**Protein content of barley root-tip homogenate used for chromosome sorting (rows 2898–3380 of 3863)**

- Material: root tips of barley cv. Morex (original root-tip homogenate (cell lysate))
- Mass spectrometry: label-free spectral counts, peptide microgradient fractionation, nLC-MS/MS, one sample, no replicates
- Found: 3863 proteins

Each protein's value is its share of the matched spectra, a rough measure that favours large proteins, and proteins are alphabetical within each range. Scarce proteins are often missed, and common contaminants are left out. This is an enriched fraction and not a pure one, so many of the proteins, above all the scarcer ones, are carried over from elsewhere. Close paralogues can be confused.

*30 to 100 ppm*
- A0A287DXB9 (Uncharacterized protein)
- A0A287EF80 (Uncharacterized protein)
- A0A287EF98 (ANK_REP_REGION domain-containing protein)
- A0A287EFA2 (Uncharacterized protein)
- A0A287EFA4 (ANK_REP_REGION domain-containing protein)
- A0A287EFA5 (Uncharacterized protein)
- A0A287EFA8 (Uncharacterized protein)
- A0A287EFX8 (Uncharacterized protein)
- A0A287EG02 (Uncharacterized protein)
- A0A287EG08 (Uncharacterized protein)
- A0A287EG17 (Uncharacterized protein)
- A0A287ESC5 (RRM domain-containing protein)
- A0A287ESD3 (RRM domain-containing protein)
- A0A287ESD7 (RRM domain-containing protein)
- A0A287ESD9 (RRM domain-containing protein)
- A0A287EV18 (Chromatin-remodeling complex ATPase)
- A0A287EV34 (Chromatin-remodeling complex ATPase)
- A0A287EV36 (Chromatin-remodeling complex ATPase)
- A0A287EV42 (Chromatin-remodeling complex ATPase)
- A0A287EV50 (Chromatin-remodeling complex ATPase)
- A0A287EXW6 (Uncharacterized protein)
- A0A287EXX2 (Uncharacterized protein)
- A0A287EXY1 (Uncharacterized protein)
- A0A287F818 (Uncharacterized protein)
- A0A287FBW2 (BRO1 domain-containing protein)
- A0A287FFY4 (Cytochrome b5 heme-binding domain-containing protein)
- A0A287FGX5 (Uncharacterized protein)
- A0A287FLP0 (Lactamase_B domain-containing protein)
- A0A287FLQ7 (Lactamase_B domain-containing protein)
- A0A287G4N5 (Uncharacterized protein)
- A0A287GAM8 (Uncharacterized protein)
- A0A287GAN0 (Uncharacterized protein)
- A0A287GH87 (Uncharacterized protein)
- A0A287GH91 (Uncharacterized protein)
- A0A287GH98 (Uncharacterized protein)
- A0A287GMA9 (SAC domain-containing protein)
- A0A287GMB4 (SAC domain-containing protein)
- A0A287GMC3 (SAC domain-containing protein)
- A0A287GME0 (SAC domain-containing protein)
- A0A287GME6 (SAC domain-containing protein)
- A0A287GMF0 (SAC domain-containing protein)
- A0A287GMF6 (SAC domain-containing protein)
- A0A287GMG3 (SAC domain-containing protein)
- A0A287GMG8 (SAC domain-containing protein)
- A0A287GS57 (CTP synthase)
- A0A287GS94 (CTP synthase)
- A0A287GSA8 (CTP synthase)
- A0A287GSD3 (CTP synthase)
- A0A287GSF3 (CTP synthase)
- A0A287GTW2 (WD_REPEATS_REGION domain-containing protein)
- A0A287H4F8 (Arogenate dehydratase)
- A0A287H4G1 (Arogenate dehydratase)
- A0A287H4L2 (Arogenate dehydratase)
- A0A287H4N9 (Arogenate dehydratase)
- A0A287HBD1 (Flavodoxin-like domain-containing protein)
- A0A287HJE6 (MHD domain-containing protein)
- A0A287HNY5 (Uncharacterized protein)
- A0A287HNY8 (Uncharacterized protein)
- A0A287HP81 (Uncharacterized protein)
- A0A287I029 (Protein kinase domain-containing protein)
- A0A287I7U3 (Uncharacterized protein)
- A0A287IBC4 (Uncharacterized protein)
- A0A287IBE2 (Uncharacterized protein)
- A0A287IL38 (PLAT domain-containing protein)
- A0A287IL79 (PLAT domain-containing protein)
- A0A287IM18 (Glutamine amidotransferase type-1 domain-containing protein)
- A0A287IM19 (Glutamine amidotransferase type-1 domain-containing protein)
- A0A287IM25 (Uncharacterized protein)
- A0A287IM68 (Uncharacterized protein)
- A0A287IM69 (Uncharacterized protein)
- A0A287IRS3 (Uncharacterized protein)
- A0A287IRX8 (Uncharacterized protein)
- A0A287ISE0 (Uncharacterized protein)
- A0A287ISE4 (Uncharacterized protein)
- A0A287ISF7 (Uncharacterized protein)
- A0A287J045 (HMA domain-containing protein)
- A0A287J0L8 (AAA domain-containing protein)
- A0A287J0S4 (AAA domain-containing protein)
- A0A287J0S9 (AAA domain-containing protein)
- A0A287J0W8 (AAA domain-containing protein)
- A0A287J911 (Uncharacterized protein)
- A0A287J957 (Uncharacterized protein)
- A0A287J999 (Uncharacterized protein)
- A0A287J9E6 (Uncharacterized protein)
- A0A287JDX5 (Uncharacterized protein)
- A0A287JDY2 (Uncharacterized protein)
- A0A287JDZ2 (Uncharacterized protein)
- A0A287JE35 (Uncharacterized protein)
- A0A287JE90 (Uncharacterized protein)
- A0A287JQT0 (APH domain-containing protein)
- A0A287JQT7 (APH domain-containing protein)
- A0A287JS21 (RCK N-terminal domain-containing protein)
- A0A287JS71 (RCK N-terminal domain-containing protein)
- A0A287JS74 (RCK N-terminal domain-containing protein)
- A0A287JSE0 (RCK N-terminal domain-containing protein)
- A0A287JTQ4 (Importin N-terminal domain-containing protein)
- A0A287JTR3 (Importin N-terminal domain-containing protein)
- A0A287JTU2 (Importin N-terminal domain-containing protein)
- A0A287JU15 (Importin N-terminal domain-containing protein)
- A0A287K7K7 (Uncharacterized protein)
- A0A287K7K8 (Uncharacterized protein)
- A0A287K7L1 (Uncharacterized protein)
- A0A287K7L3 (Uncharacterized protein)
- A0A287K7P3 (Uncharacterized protein)
- A0A287K7P6 (Uncharacterized protein)
- A0A287K7Q7 (Uncharacterized protein)
- A0A287K7R1 (Uncharacterized protein)
- A0A287K9J3 (Uncharacterized protein)
- A0A287K9J4 (Uncharacterized protein)
- A0A287K9Q8 (Uncharacterized protein)
- A0A287KBE3 (Uncharacterized protein)
- A0A287KBE7 (Uncharacterized protein)
- A0A287KEB7 (Uncharacterized protein)
- A0A287KEC5 (Uncharacterized protein)
- A0A287KEG1 (Uncharacterized protein)
- A0A287KFG9 (Glycosyltransferase)
- A0A287KGB3 (Uncharacterized protein)
- A0A287KN33 (VHS domain-containing protein)
- A0A287KN50 (VHS domain-containing protein)
- A0A287KT03 (SUN domain-containing protein)
- A0A287KTI1 (Uncharacterized protein)
- A0A287KXV3 (Uncharacterized protein)
- A0A287L129 (V-type proton ATPase subunit)
- A0A287L3S4 (Uncharacterized protein)
- A0A287L3S5 (Uncharacterized protein)
- A0A287L3T0 (Uncharacterized protein)
- A0A287L7M0 (WD_REPEATS_REGION domain-containing protein)
- A0A287L7M3 (WD_REPEATS_REGION domain-containing protein)
- A0A287L7M5 (WD_REPEATS_REGION domain-containing protein)
- A0A287L7M7 (WD_REPEATS_REGION domain-containing protein)
- A0A287L7N0 (WD_REPEATS_REGION domain-containing protein)
- A0A287L7N2 (Uncharacterized protein)
- A0A287L7N3 (WD_REPEATS_REGION domain-containing protein)
- A0A287L7N7 (WD_REPEATS_REGION domain-containing protein)
- A0A287L7N9 (WD_REPEATS_REGION domain-containing protein)
- A0A287L7P1 (WD_REPEATS_REGION domain-containing protein)
- A0A287LA40 (AAA domain-containing protein)
- A0A287LA55 (AAA domain-containing protein)
- A0A287LFM0 (Protein kinase domain-containing protein)
- A0A287LFM5 (Protein kinase domain-containing protein)
- A0A287LFM6 (Protein kinase domain-containing protein)
- A0A287LFN1 (Protein kinase domain-containing protein)
- A0A287LFN8 (Protein kinase domain-containing protein)
- A0A287LFP4 (Protein kinase domain-containing protein)
- A0A287LFP7 (Protein kinase domain-containing protein)
- A0A287LFP9 (Protein kinase domain-containing protein)
- A0A287LHF7 (HABP4_PAI-RBP1 domain-containing protein)
- A0A287LIZ4 (Uncharacterized protein)
- A0A287LP94 (Uncharacterized protein)
- A0A287LP98 (Uncharacterized protein)
- A0A287LPB0 (Uncharacterized protein)
- A0A287LPB5 (Uncharacterized protein)
- A0A287LTR2 (Cysteine proteinase inhibitor)
- A0A287LVR5 (Uncharacterized protein)
- A0A287LVT6 (Uncharacterized protein)
- A0A287LVW1 (Uncharacterized protein)
- A0A287LXN5 (Uncharacterized protein)
- A0A287M237 (Aldo_ket_red domain-containing protein)
- A0A287M245 (Aldo_ket_red domain-containing protein)
- A0A287M261 (Aldo_ket_red domain-containing protein)
- A0A287M266 (Aldo_ket_red domain-containing protein)
- A0A287M269 (Aldo_ket_red domain-containing protein)
- A0A287M274 (Aldo_ket_red domain-containing protein)
- A0A287M275 (Aldo_ket_red domain-containing protein)
- A0A287M282 (Aldo_ket_red domain-containing protein)
- A0A287M398 (UBIQUITIN_CONJUGAT_2 domain-containing protein)
- A0A287M3A9 (UBIQUITIN_CONJUGAT_2 domain-containing protein)
- A0A287M3C2 (UBIQUITIN_CONJUGAT_2 domain-containing protein)
- A0A287M3Z2 (Rab-GAP TBC domain-containing protein)
- A0A287M400 (Rab-GAP TBC domain-containing protein)
- A0A287M405 (Rab-GAP TBC domain-containing protein)
- A0A287M406 (Rab-GAP TBC domain-containing protein)
- A0A287MCL9 (Uncharacterized protein)
- A0A287MCN0 (Uncharacterized protein)
- A0A287MFY4 (Uncharacterized protein)
- A0A287MT79 (Uncharacterized protein)
- A0A287MT82 (Uncharacterized protein)
- A0A287MT87 (Uncharacterized protein)
- A0A287MT98 (Uncharacterized protein)
- A0A287N7V3 (Uncharacterized protein)
- A0A287N819 (Uncharacterized protein)
- A0A287N824 (Uncharacterized protein)
- A0A287N861 (Uncharacterized protein)
- A0A287NBH6 (Uncharacterized protein)
- A0A287NBT1 (Uncharacterized protein)
- A0A287NCM7 (Protein kinase domain-containing protein)
- A0A287NNK9 (Uncharacterized protein)
- A0A287NNL5 (Uncharacterized protein)
- A0A287NNY4 (Uncharacterized protein)
- A0A287NTE6 (SAP domain-containing protein)
- A0A287NTL1 (SAP domain-containing protein)
- A0A287NTQ2 (SAP domain-containing protein)
- A0A287NTQ7 (Uncharacterized protein)
- A0A287NU27 (SAP domain-containing protein)
- A0A287NX96 (Acyl carrier protein)
- A0A287NXV6 (H/ACA ribonucleoprotein complex subunit)
- A0A287NYA3 (H/ACA ribonucleoprotein complex subunit)
- A0A287P1Q3 (Uncharacterized protein)
- A0A287P6G0 (Mitogen-activated protein kinase)
- A0A287P6G4 (Mitogen-activated protein kinase)
- A0A287P6S1 (OHCU_decarbox domain-containing protein)
- A0A287P6S6 (OHCU_decarbox domain-containing protein)
- A0A287P6S9 (OHCU_decarbox domain-containing protein)
- A0A287P6U5 (OHCU_decarbox domain-containing protein)
- A0A287P6V5 (OHCU_decarbox domain-containing protein)
- A0A287P6W1 (OHCU_decarbox domain-containing protein)
- A0A287P784 (OHCU_decarbox domain-containing protein)
- A0A287P7P6 (Mitogen-activated protein kinase)
- A0A287P804 (OHCU_decarbox domain-containing protein)
- A0A287P815 (OHCU_decarbox domain-containing protein)
- A0A287PK83 (Uncharacterized protein)
- A0A287PKH7 (Uncharacterized protein)
- A0A287PST3 (Uncharacterized protein)
- A0A287PSU1 (Uncharacterized protein)
- A0A287PSV7 (Uncharacterized protein)
- A0A287PVP4 (RNB domain-containing protein)
- A0A287PVP9 (Uncharacterized protein)
- A0A287PVQ1 (Uncharacterized protein)
- A0A287PVS0 (Uncharacterized protein)
- A0A287PWM5 (Uncharacterized protein)
- A0A287PX74 (Methyltransferase)
- A0A287PX86 (Methyltransferase)
- A0A287Q0P3 (Uncharacterized protein)
- A0A287Q5K9 (Uncharacterized protein)
- A0A287Q5L0 (Uncharacterized protein)
- A0A287Q5M3 (Uncharacterized protein)
- A0A287Q5X8 (Uncharacterized protein)
- A0A287Q697 (Uncharacterized protein)
- A0A287QPY8 (Uncharacterized protein)
- A0A287QPZ3 (Uncharacterized protein)
- A0A287QQQ7 (Uncharacterized protein)
- A0A287QU69 (Uncharacterized protein)
- A0A287QU86 (Uncharacterized protein)
- A0A287QUA2 (Uncharacterized protein)
- A0A287QUA7 (Uncharacterized protein)
- A0A287QUB2 (Uncharacterized protein)
- A0A287QUC2 (Uncharacterized protein)
- A0A287QUL0 (Uncharacterized protein)
- A0A287QUM4 (Uncharacterized protein)
- A0A287QUN8 (Uncharacterized protein)
- A0A287QUP8 (Uncharacterized protein)
- A0A287QUQ4 (Uncharacterized protein)
- A0A287QUQ5 (Uncharacterized protein)
- A0A287QUQ7 (Uncharacterized protein)
- A0A287QUR1 (Uncharacterized protein)
- A0A287QUS4 (Uncharacterized protein)
- A0A287QVD1 (AAA domain-containing protein)
- A0A287QVE1 (AAA domain-containing protein)
- A0A287QVE6 (AAA domain-containing protein)
- A0A287QVK6 (AAA domain-containing protein)
- A0A287QVL3 (AAA domain-containing protein)
- A0A287QVL8 (AAA domain-containing protein)
- A0A287QVN8 (AAA domain-containing protein)
- A0A287QVP7 (AAA domain-containing protein)
- A0A287QVT2 (AAA domain-containing protein)
- A0A287QVT7 (AAA domain-containing protein)
- A0A287QYX6 (Uncharacterized protein)
- A0A287QZ36 (Uncharacterized protein)
- A0A287QZ57 (Uncharacterized protein)
- A0A287RCY5 (Uncharacterized protein)
- A0A287RCZ5 (Uncharacterized protein)
- A0A287RD00 (Uncharacterized protein)
- A0A287RD37 (Uncharacterized protein)
- A0A287RD41 (Uncharacterized protein)
- A0A287RD46 (Uncharacterized protein)
- A0A287RD51 (Uncharacterized protein)
- A0A287RD55 (Uncharacterized protein)
- A0A287RD73 (Uncharacterized protein)
- A0A287RD79 (Uncharacterized protein)
- A0A287RD83 (Uncharacterized protein)
- A0A287RD88 (Uncharacterized protein)
- A0A287RD95 (Uncharacterized protein)
- A0A287RD99 (Uncharacterized protein)
- A0A287RDA8 (Uncharacterized protein)
- A0A287RDB4 (Uncharacterized protein)
- A0A287RDC0 (Uncharacterized protein)
- A0A287RDC5 (Uncharacterized protein)
- A0A287RDH1 (Uncharacterized protein)
- A0A287RDH6 (Uncharacterized protein)
- A0A287RDI6 (Uncharacterized protein)
- A0A287RFB9 (Uncharacterized protein)
- A0A287RFM6 (Uncharacterized protein)
- A0A287RT81 (Uncharacterized protein)
- A0A287RUH4 (Uridine kinase)
- A0A287RUN7 (Uridine kinase)
- A0A287RUS9 (Uridine kinase)
- A0A287RXH7 (Uncharacterized protein)
- A0A287S2E2 (Alba domain-containing protein)
- A0A287S2E6 (Alba domain-containing protein)
- A0A287S2F5 (Alba domain-containing protein)
- A0A287S2H8 (Alba domain-containing protein)
- A0A287S2I3 (Alba domain-containing protein)
- A0A287S2I8 (Alba domain-containing protein)
- A0A287S2J1 (Alba domain-containing protein)
- A0A287S2K1 (Alba domain-containing protein)
- A0A287S2K8 (Alba domain-containing protein)
- A0A287S2Q6 (Alba domain-containing protein)
- A0A287S2S1 (Alba domain-containing protein)
- A0A287S2S6 (Alba domain-containing protein)
- A0A287SBQ6 (DUF642 domain-containing protein)
- A0A287SBQ7 (Uncharacterized protein)
- A0A287SBW8 (DUF642 domain-containing protein)
- A0A287SGN6 (Uncharacterized protein)
- A0A287SMT0 (Thioredoxin)
- A0A287SMT3 (Thioredoxin domain-containing protein)
- A0A287SMU0 (Vacuolar protein sorting-associated protein 35)
- A0A287SMY3 (Thioredoxin domain-containing protein)
- A0A287SN08 (Vacuolar protein sorting-associated protein 35)
- A0A287SQA8 (Uncharacterized protein)
- A0A287SQU0 (TOP4c domain-containing protein)
- A0A287SQV0 (Uncharacterized protein)
- A0A287SQW3 (TRASH domain-containing protein)
- A0A287SZ29 (ACT domain-containing protein)
- A0A287SZ39 (Aspartokinase)
- A0A287SZ46 (Aspartokinase)
- A0A287SZ56 (Aspartokinase)
- A0A287SZ67 (Aspartokinase)
- A0A287SZ71 (Aspartokinase)
- A0A287SZB1 (Aspartokinase)
- A0A287SZB5 (Aspartokinase)
- A0A287SZJ6 (Uncharacterized protein)
- A0A287SZM2 (Uncharacterized protein)
- A0A287TE76 (Ribose-phosphate pyrophosphokinase)
- A0A287TE81 (Pribosyltran_N domain-containing protein)
- A0A287TE86 (Pribosyltran_N domain-containing protein)
- A0A287TE87 (Pribosyltran_N domain-containing protein)
- A0A287TEA0 (Pribosyltran_N domain-containing protein)
- A0A287TEA5 (Pribosyltran_N domain-containing protein)
- A0A287TEB0 (Pribosyltran_N domain-containing protein)
- A0A287TEL0 (Pribosyltran_N domain-containing protein)
- A0A287TEL5 (Pribosyltran_N domain-containing protein)
- A0A287TEL7 (Pribosyltran_N domain-containing protein)
- A0A287TEM2 (Pribosyltran_N domain-containing protein)
- A0A287TQX0 (Uncharacterized protein)
- A0A287TRG1 (Uncharacterized protein)
- A0A287TRU3 (Uncharacterized protein)
- A0A287TU59 (Uncharacterized protein)
- A0A287TU66 (Uncharacterized protein)
- A0A287U580 (Uncharacterized protein)
- A0A287U5A8 (Uncharacterized protein)
- A0A287U5N5 (GTP_cyclohydro2 domain-containing protein)
- A0A287U5R5 (GTP_cyclohydro2 domain-containing protein)
- A0A287U617 (GTP_cyclohydro2 domain-containing protein)
- A0A287U7C2 (Uncharacterized protein)
- A0A287U7I7 (Uncharacterized protein)
- A0A287U7K7 (Uncharacterized protein)
- A0A287U7X4 (Uncharacterized protein)
- A0A287UZ23 (Uncharacterized protein)
- A0A287UZJ4 (Uncharacterized protein)
- A0A287VCH6 (Acetyltransferase component of pyruvate dehydrogenase complex)
- A0A287VCH8 (Dihydrolipoamide acetyltransferase component of pyruvate dehydrogenase complex)
- A0A287VCI2 (Acetyltransferase component of pyruvate dehydrogenase complex)
- A0A287VCI7 (Dihydrolipoamide acetyltransferase component of pyruvate dehydrogenase complex)
- A0A287VCJ2 (Acetyltransferase component of pyruvate dehydrogenase complex)
- A0A287VCJ8 (Dihydrolipoamide acetyltransferase component of pyruvate dehydrogenase complex)
- A0A287VCN0 (Acetyltransferase component of pyruvate dehydrogenase complex)
- A0A287VCN5 (Acetyltransferase component of pyruvate dehydrogenase complex)
- A0A287VCN6 (Acetyltransferase component of pyruvate dehydrogenase complex)
- A0A287VCP1 (Acetyltransferase component of pyruvate dehydrogenase complex)
- A0A287VCP5 (Acetyltransferase component of pyruvate dehydrogenase complex)
- A0A287VCQ0 (Acetyltransferase component of pyruvate dehydrogenase complex)
- A0A287VET8 (PNP_UDP_1 domain-containing protein)
- A0A287VEU6 (PNP_UDP_1 domain-containing protein)
- A0A287VEX0 (PNP_UDP_1 domain-containing protein)
- A0A287VFK0 (Uncharacterized protein)
- A0A287VFP8 (Uncharacterized protein)
- A0A287VFT0 (Uncharacterized protein)
- A0A287VFU1 (Uncharacterized protein)
- A0A287VU71 (Uncharacterized protein)
- A0A287W2N7 (C2 domain-containing protein)
- A0A287WB07 (Uncharacterized protein)
- A0A287WBH5 (Uncharacterized protein)
- A0A287WBK1 (Uncharacterized protein)
- A0A287WBW5 (Uncharacterized protein)
- A0A287WC09 (Uncharacterized protein)
- A0A287WHQ6 (Uncharacterized protein)
- A0A287WHS5 (Uncharacterized protein)
- A0A287WHS8 (Uncharacterized protein)
- A0A287WN36 (Kinesin motor domain-containing protein)
- A0A287WN64 (Kinesin motor domain-containing protein)
- A0A287WN65 (Kinesin motor domain-containing protein)
- A0A287WN68 (Kinesin motor domain-containing protein)
- A0A287WN82 (Peptidyl-prolyl cis-trans isomerase)
- A0A287WN89 (Peptidyl-prolyl cis-trans isomerase)
- A0A287WN92 (Peptidyl-prolyl cis-trans isomerase)
- A0A287WN98 (Peptidyl-prolyl cis-trans isomerase)
- A0A287WNJ8 (Peptidyl-prolyl cis-trans isomerase)
- A0A287X337 (Uncharacterized protein)
- A0A287X351 (Uncharacterized protein)
- A0A287X3A6 (Uncharacterized protein)
- A0A287X7A5 (Transmembrane 9 superfamily member)
- A0A287XB43 (Uncharacterized protein)
- A0A287XB47 (Uncharacterized protein)
- A0A287XDS5 (Ribose-phosphate pyrophosphokinase)
- A0A287XDT2 (Ribose-phosphate pyrophosphokinase)
- A0A287XDV1 (Ribose-phosphate pyrophosphokinase)
- A0A287XDV5 (Pribosyltran_N domain-containing protein)
- A0A287XDV9 (Ribose-phosphate pyrophosphokinase)
- A0A287XDZ2 (Pribosyltran_N domain-containing protein)
- A0A287XE19 (Pribosyltran_N domain-containing protein)
- A0A287XE25 (Ribose-phosphate pyrophosphokinase)
- A0A287XE26 (Ribose-phosphate pyrophosphokinase)
- A0A287XQC8 (Uncharacterized protein)
- A0A287XXT8 (Fe2OG dioxygenase domain-containing protein)
- A0A287XXU3 (Fe2OG dioxygenase domain-containing protein)
- A0A287XXY5 (Fe2OG dioxygenase domain-containing protein)
- A0A287XXZ0 (Fe2OG dioxygenase domain-containing protein)
- F2DY13 (Predicted protein)
- HvTIP1 (Predicted protein)
- LOC123398709 (cinnamyl-alcohol dehydrogenase)
- LOC123399515 (Uncharacterized protein)
- LOC123399763 (uridine/cytidine kinase)
- LOC123401142 (rRNA adenine N(6)-methyltransferase)
- LOC123401503 (4-hydroxy-3-methylbut-2-en-1-yl diphosphate synthase (ferredoxin), chloroplastic)
- LOC123401666 (GTP_cyclohydro2 domain-containing protein)
- LOC123401760 (Predicted protein)
- LOC123402334 (Predicted protein)
- LOC123405971 (Predicted protein)
- LOC123405978 (Probable voltage-gated potassium channel subunit beta)
- LOC123408793 (ribose-phosphate diphosphokinase)
- LOC123410479 (tricin synthase)
- LOC123411530 (Predicted protein)
- LOC123413457 (Microtubule-associated protein MAP65-1a)
- LOC123425118 (glutathione transferase)
- LOC123425559 (Predicted protein)
- LOC123426463 (Predicted protein)
- LOC123427802 (ABC-type xenobiotic transporter)
- LOC123428073 (Glucose-6-phosphate 1-epimerase)
- LOC123428581 (Uncharacterized protein)
- LOC123429756 (Predicted protein)
- LOC123430924 (Predicted protein)
- LOC123432180 (Predicted protein)
- LOC123444948 (Predicted protein)
- LOC123445344 (2-hydroxyacyl-CoA lyase)
- LOC123447724 (K Homology domain-containing protein)
- LOC123448495 (Predicted protein)
- LOC123448556 (H/ACA ribonucleoprotein complex subunit)
- LOC123448810 (Enoyl-CoA hydratase)
- LOC123448959 (Uncharacterized protein)
- LOC123449848 (Methyltransferase)
- LOC123451936 (Predicted protein)
- LOC123452239 (CTP synthase)
- LOC123452787 (Vacuolar protein sorting-associated protein 35)
- M0US99 (ATP-synt_DE_N domain-containing protein)
- M0V3P7 (Phytocyanin domain-containing protein)
- M0V3Q0 (Mitogen-activated protein kinase)
- M0V9A9 (Uncharacterized protein)
- M0VDQ5 (Peptidase A1 domain-containing protein)
- M0VID3 (Uncharacterized protein)
- M0VRB0 (Uncharacterized protein)
- M0W2V6 (C2 domain-containing protein)
- M0W4Y8 (CTP synthase)
- M0W8C9 (Lactamase_B domain-containing protein)
- M0WDL3 (Uncharacterized protein)
- M0WFU5 (Uncharacterized protein)
- M0WXZ5 (Uncharacterized protein)
- M0X102 (Uncharacterized protein)
- M0X103 (Uncharacterized protein)
- M0X252 (Alba domain-containing protein)
- M0X3C4 (Uncharacterized protein)
- M0X5B5 (Uncharacterized protein)
- M0X7U6 (Uncharacterized protein)
- M0X7V3 (Uncharacterized protein)
- M0XA90 (Uncharacterized protein)
- M0XA92 (TR_THY domain-containing protein)
- M0XB08 (Uncharacterized protein)
- M0XD03 (AAA domain-containing protein)
- M0XEX8 (Uncharacterized protein)
- M0XGR0 (Uncharacterized protein)
- M0XGR1 (Uncharacterized protein)
- M0XJ98 (Uncharacterized protein)
- M0XJ99 (Uncharacterized protein)
- M0XUB1 (Acetyltransferase component of pyruvate dehydrogenase complex)
- M0XYS7 (Uncharacterized protein)
- M0XYZ1 (Uncharacterized protein)
- M0YG02 (Uncharacterized protein)
- M0YTQ5 (Glycosyltransferase)
- M0Z8N2 (Uncharacterized protein)
- M0ZAB0 (Predicted protein)
- M0ZAB2 (Predicted protein)
- M0ZB30 (MPN domain-containing protein)
- M0ZDJ2 (Uncharacterized protein)
- Rpr1 (Predicted protein)